PA14_09820, Putative acetolactate synthase large subunit, Pseudomonas aeruginosa [A0A0H2ZGB4]

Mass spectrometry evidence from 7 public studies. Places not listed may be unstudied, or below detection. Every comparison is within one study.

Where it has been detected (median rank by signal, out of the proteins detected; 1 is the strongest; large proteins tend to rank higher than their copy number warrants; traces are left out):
  pellicle biofilm — no. 280 of 1800 (1 study)
  cultured cells — no. 690 of 2600 (6 studies, 600 to 1100)

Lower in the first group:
  nutrient-replete growth vs 48 h nitrogen starvation — Pseudomonas aeruginosa UCBPP-PA14 cells in MOPS minimal medium — 2.3x (n=4)
  3 h vs 1 h of growth — Pseudomonas aeruginosa PA14 liquid cultures — 1.9x (n=4)